## Heat shock protein 82 (HSP82), Zea mays

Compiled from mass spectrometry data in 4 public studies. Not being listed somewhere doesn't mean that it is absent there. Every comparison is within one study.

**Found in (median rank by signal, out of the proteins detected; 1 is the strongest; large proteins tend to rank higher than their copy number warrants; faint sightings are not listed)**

* leaf  no. 240 of 1200 (1 study)
* embryo  no. 580 of 1700 (1 study)
* root (Zea mays with Herbaspirillum seropedicae)  no. 480 of 1000 (1 study)
* callus  no. 970 of 1400 (1 study)
* root  no. 1400 of 2200 (1 study)

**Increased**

* roots of popcorn inbred line P2 (high nitrogen use efficiency) at V6 stage | low nitrogen (10% N) vs high nitrogen (100% N) | 2.2x (n=3)

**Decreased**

* callus induced in culture from immature zygotic embryos of maize Tuxpeño VS-535 vs immature zygotic embryos of maize Tuxpeño VS-535 | callus induced from immature embryo (one month) vs immature embryo | 2.1x (n=3)
* mature zygotic embryos of maize Tuxpeño VS-535 vs immature zygotic embryos of maize Tuxpeño VS-535 | mature embryo vs immature embryo | 1.6x (n=3)